Title: UTP9 (U3 small nucleolar RNA-associated protein 9), Saccharomyces cerevisiae

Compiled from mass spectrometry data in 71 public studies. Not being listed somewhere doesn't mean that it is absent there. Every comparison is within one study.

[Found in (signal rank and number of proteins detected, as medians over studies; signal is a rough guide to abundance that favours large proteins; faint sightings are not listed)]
  cultured cells — no. 1100 of 3300 (60 studies, middle half 710 to 1400)

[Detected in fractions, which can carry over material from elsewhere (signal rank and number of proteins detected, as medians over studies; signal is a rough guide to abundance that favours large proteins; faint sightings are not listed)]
  cultured cells, 24,000 g pellet — no. 170 of 3400 (1 study)
  cultured cells, 12,000 g pellet — no. 190 of 3600 (1 study)
  cultured cells, 78,000 g pellet — no. 210 of 2800 (1 study)
  cultured cells, chromatin — no. 300 of 4300 (2 studies, 160 to 440)
  cultured cells, 6,000 g pellet — no. 290 of 4000 (1 study)
  cultured cells, pellet fraction (high molecular weight complexes) — no. 190 of 830 (1 study)
  cultured cells, 1,000 g pellet — no. 460 of 3900 (1 study)
  cultured cells, 3,000 g pellet — no. 530 of 3900 (1 study)
  cultured cells, ribosomes — no. 430 of 1900 (1 study)
  cultured cells, insoluble fraction — no. 610 of 2800 (1 study)
  cultured cells, nucleus — no. 780 of 3400 (2 studies, 640 to 930)
  cultured cells, crude membranes — no. 960 of 3500 (1 study)

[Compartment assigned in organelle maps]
  nucleus — yeast cells

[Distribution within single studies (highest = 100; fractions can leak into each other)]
  fractions of cultured cells: crude membranes 100, ER membranes, Rtn1 immunoisolation 79, whole 67, carbonate-washed membranes 16
  fractions of cultured cells: 24,000 g pellet 100, 12,000 g pellet 80, 78,000 g pellet 71, 6,000 g pellet 59, down to cytosol 10

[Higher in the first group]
  2 h recovery vs YPE growth, wild type [Saccharomyces cerevisiae cells]: 1.9× (n=3)
  heat stress (39 C) vs unstressed, supernatant fraction [high-speed sedimentation fractions of cross-linked lysate of Saccharomyces cerevisiae cells expressing Myc-tagged Tpk3]: 1.7× (n=3)

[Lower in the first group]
  tunicamycin (4 h) vs untreated [wild-type Saccharomyces cerevisiae cells grown in SCD medium]: 2× (n=4)
  tunicamycin (4 h) vs untreated, in rpn4 deletion cells [wild-type Saccharomyces cerevisiae cells grown in SCD medium]: 1.7× (n=4)
  nitrogen limitation (C/N 50) vs carbon limitation [Saccharomyces cerevisiae chemostat cultures at dilution rate 0.2 per hour]: 1.4× (n=2)
  Zeocin vs untreated, in wild-type cells [chromatin fraction of alpha-factor G1-arrested Saccharomyces cerevisiae cells]: 2.7× (n=3)
  42 °C for 30 min vs 25 °C, Hsf1-depleted Msn2/4-deleted cells [Saccharomyces cerevisiae anchor-away strain cells]: 1.8× (n=3)
  desiccated and rehydrated soluble fraction vs total lysate [clarified lysate of Saccharomyces cerevisiae BY4742 cells from log-phase culture]: 2× (n=3)
  2 ug/ml tunicamycin (3 h) vs untreated [whole-cell homogenate of Saccharomyces cerevisiae (strain SSY122) cells grown in SCD medium]: 1.6× (n=3)
  ethanol vs glucose as carbon source, wild type [Saccharomyces cerevisiae cells]: 1.5× (n=4)

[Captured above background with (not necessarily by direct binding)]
  eGFP-Atg8 pull-down (wild-type Ede1) vs untagged control [anti-GFP pull-downs from rapamycin-treated Saccharomyces cerevisiae cells]: 4.9× (n=4)
  eGFP-Atg8 pull-down (Ede1 AIM mutant) vs untagged control [anti-GFP pull-downs from rapamycin-treated Saccharomyces cerevisiae cells]: 9.3× (n=4)
  Lsm7-TAP pull-down vs total extract [TAP-tag purifications from Saccharomyces cerevisiae cells vs total protein extract of Saccharomyces cerevisiae cells]: 12× (n=3)
  GFP-Mrp17 pull-down vs GFP alone [anti-GFP pull-downs from Saccharomyces cerevisiae cells expressing GFP, induced with galactose for 5 h]: 2.7× (n=4)
  Pwp2-GFP pull-down vs GFP alone, both with empty vector [GFP-Trap pull-downs from baker's yeast cells]: quantified only in Pwp2 ev (n=4)
  Pwp2-GFP pull-down vs GFP alone, both with b2-DHFR clogger induced [GFP-Trap pull-downs from baker's yeast cells]: quantified only in Pwp2 clogger (n=4)
  Utp18-GFP pull-down vs GFP alone, both with empty vector [GFP-Trap pull-downs from baker's yeast cells]: quantified only in Utp18 ev (n=4)
  Utp18-GFP pull-down vs GFP alone, both with b2-DHFR clogger induced [GFP-Trap pull-downs from baker's yeast cells]: quantified only in Utp18 clogger (n=4)
  HA-Gid11 pull-down vs untagged control, cells grown on ethanol [anti-HA pull-downs from Saccharomyces cerevisiae cells grown on ethanol]: 2.2× (n=4)

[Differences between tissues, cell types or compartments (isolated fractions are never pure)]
  pellet vs supernatant fraction, unstressed [high-speed sedimentation fractions of cross-linked lysate of Saccharomyces cerevisiae cells expressing Myc-tagged Tpk3]: 44× higher (n=3)
  Elo3-isolated ER membranes vs whole cell lysate [Saccharomyces cerevisiae cells expressing Elo3 bait grown in SCD complete medium]: 4.3× lower (n=3)
  Rtn1-isolated ER membranes vs whole cell lysate [Saccharomyces cerevisiae cells expressing Rtn1 bait grown in SCD complete medium]: 5.4× lower (n=3)